**Rattus norvegicus Cullin-3 (Cul3)**

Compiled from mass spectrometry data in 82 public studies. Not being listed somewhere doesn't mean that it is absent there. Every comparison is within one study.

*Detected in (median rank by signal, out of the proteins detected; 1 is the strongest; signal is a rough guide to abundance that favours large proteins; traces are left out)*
spermatocytes; #250 of 4300 (1 study)
spermatids; #260 of 4200 (1 study)
neurointermediate lobe of pituitary; #460 of 7400 (2 studies, 450 to 460)
lateral septum; #390 of 3800 (1 study)
Sertoli cells; #540 of 4400 (1 study)
medial prefrontal cortex; #550 of 4500 (1 study)
heart primordium; #700 of 7200 (1 study)
primitive heart tube; #860 of 7100 (1 study)
medial amygdala; #720 of 4500 (1 study)
frontal cortex; #850 of 5800 (2 studies, 520 to 1200)
hippocampus; #910 of 4600 (8 studies, middle half 600 to 1200)
testis; #780 of 3000 (4 studies, 530 to 990)
cultured neuronal cells; #1200 of 6300 (1 study)
INS-1E cells; #1200 of 6300 (2 studies, 760 to 1700)
RCS cells; #940 of 3400 (1 study)
left atrium; #1200 of 5600 (1 study)
right atrium; #1300 of 5700 (1 study)
INS-1 832/13 cells; #960 of 3200 (1 study)
oligodendrocyte precursor cells; #1000 of 3400 (1 study)
brain; #1000 of 3200 (9 studies, middle half 910 to 1200)
cerebellar white matter; #1300 of 4900 (1 study)
neocortex; #1100 of 3300 (1 study)
cerebellum molecular layer; #1300 of 5100 (1 study)
cerebral cortex; #1200 of 3900 (1 study)
trigeminal ganglion; #1300 of 4800 (1 study)
thymus; #1200 of 3800 (1 study)
spinal cord; #1400 of 5500 (4 studies, 1100 to 2100)
cardiomyocytes; #1300 of 4000 (3 studies, 1000 to 2800)
left ventricle; #1500 of 5400 (1 study)
cortical neurons; #1200 of 3300 (2 studies, 1100 to 1400)
INS-1 cells; #1500 of 5000 (1 study)
prostate; #1400 of 3900 (1 study)
right ventricle; #1700 of 5300 (1 study)
nucleus accumbens; #1800 of 5900 (2 studies, 880 to 2800)
cardiac fibroblasts; #1300 of 2800 (1 study)
PC12 cells; #1500 of 3600 (3 studies, 500 to 2100)
NR8383 cells; #1900 of 6000 (1 study)
heart left ventricle; #1400 of 3300 (4 studies, 430 to 2100)
spleen; #1300 of 2600 (1 study)
astrocytes; #1600 of 3700 (1 study)
cochlea; #1200 of 2000 (1 study)
liver; #1700 of 3700 (7 studies, 750 to 3400)
cardiomyocyte-neuron co-culture; #1400 of 2500 (1 study)
lung; #2100 of 5100 (3 studies, 1300 to 2300)
heart; #1900 of 4400 (7 studies, 1200 to 3200)
R28 cells; #1900 of 4200 (1 study)
heart ventricle; #1400 of 2100 (1 study)
ovary; #1500 of 2400 (1 study)
bone marrow mesenchymal stromal cells; #2800 of 7300 (1 study)
skeletal muscle; #1700 of 2600 (2 studies, 1100 to 2300)
kidney; #2400 of 5100 (5 studies, 1400 to 2800)
glomerulus; #2700 of 6200 (1 study)
kidney tubules; #2900 of 5900 (1 study)
submandibular gland; #2600 of 4700 (1 study)

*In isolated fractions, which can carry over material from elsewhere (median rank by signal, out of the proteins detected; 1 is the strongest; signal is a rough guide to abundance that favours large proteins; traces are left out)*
cultured neurons, membranes; #270 of 2300 (1 study)
frontal cortex, synaptosomes; #570 of 6700 (1 study)
spermatids, manchette; #380 of 1700 (1 study)
INS-1E cells, cytoplasm; #800 of 6800 (1 study)
PC12 cells, culture medium; #540 of 1900 (1 study)
hippocampus, synaptoneurosomes; #900 of 3800 (1 study)
L6 myoblasts, membranes; #1700 of 6200 (1 study)

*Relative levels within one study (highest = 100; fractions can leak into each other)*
testis 100, brain 54, skeletal muscle 23, lung 21, down to heart 13
testis 100, lung 30, skeletal muscle 27, kidney 27
fractions of INS-1E cells: cytoplasm 100, whole 31, nucleus 6, membranes 5

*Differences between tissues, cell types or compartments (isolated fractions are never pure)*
Rattus norvegicus INS-1E cells; cytoplasm vs total lysate: 2.4x higher (n=3)
Rattus norvegicus INS-1E cells; membrane fraction vs total lysate: 8.2x lower (n=3)
Rattus norvegicus INS-1E cells; nucleus vs total lysate: 4.9x lower (n=3)
Rattus norvegicus; liver vs brain: 4.2x lower (n=8, technical repeats)
heart tissue of rats; right atrium vs right ventricle: 1.5x higher (n=3)
Rattus norvegicus; skeletal muscle vs heart: 2.2x higher (n=8, technical repeats)
Rattus norvegicus; testis vs liver, both fresh frozen: 7.3x higher (n=4)
Rattus norvegicus; testis vs kidney: 3.6x higher (n=4)